**Probable glyceraldehyde-3-phosphate dehydrogenase (PA2323), Pseudomonas aeruginosa**

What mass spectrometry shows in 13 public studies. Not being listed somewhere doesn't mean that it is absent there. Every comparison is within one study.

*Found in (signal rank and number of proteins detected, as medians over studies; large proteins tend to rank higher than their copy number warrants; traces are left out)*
* cultured cells (Pseudomonas aeruginosa with Pseudomonas phage WCHPA-P1) [rank 340 of 3400 (1 study)]
* cultured cells (Pseudomonas aeruginosa with Pseudomonas phage phiKZ) [rank 620 of 3000 (2 studies, 510 to 730)]
* cultured cells [rank 650 of 2800 (9 studies, middle half 460 to 900)]
* intracellular in epithelial cells (Pseudomonas aeruginosa with Homo sapiens) [rank 1100 of 4200 (1 study)]

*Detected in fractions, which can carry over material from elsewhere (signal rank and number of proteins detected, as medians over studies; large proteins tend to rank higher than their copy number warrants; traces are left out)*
* cultured cells, cell surface [rank 160 of 930 (1 study)]

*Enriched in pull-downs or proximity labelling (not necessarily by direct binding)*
* probe-labelled, biotin-enriched proteins from Pseudomonas aeruginosa PAO1 cells; heme probe IW39 vs DMSO, cells grown in minimal medium: 2.1× (n=4)
* probe-labelled, biotin-enriched proteins from Pseudomonas aeruginosa PAO1 cells; heme probe IW28 vs DMSO: 2.1× (n=4)